Title: C9, Complement component C9, Equus caballus [P48770]

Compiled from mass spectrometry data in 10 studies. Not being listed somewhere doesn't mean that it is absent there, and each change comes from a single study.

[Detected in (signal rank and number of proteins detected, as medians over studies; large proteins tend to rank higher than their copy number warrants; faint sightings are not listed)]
synovial fluid [rank 72 of 420 (2 studies, 61 to 82)]
deep digital flexor tendon [rank 290 of 3900 (1 study)]
superficial digital flexor tendon [rank 370 of 4600 (1 study)]
blood plasma [rank 69 of 130 (1 study)]
common digital extensor tendon [rank 420 of 3800 (1 study)]
articular cartilage [rank 810 of 3000 (1 study)]
right ventricle [rank 1200 of 4600 (1 study)]
right atrium [rank 1100 of 3900 (2 studies, 1000 to 1300)]
endometrium [rank 900 of 2000 (1 study)]
left atrium [rank 1300 of 3100 (3 studies, 1100 to 1300)]
left ventricle [rank 1600 of 3600 (2 studies, 1500 to 1700)]

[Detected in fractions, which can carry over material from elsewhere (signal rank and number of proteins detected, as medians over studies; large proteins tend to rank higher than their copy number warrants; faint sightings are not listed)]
blood plasma, depleted of abundant proteins [rank 73 of 930 (1 study)]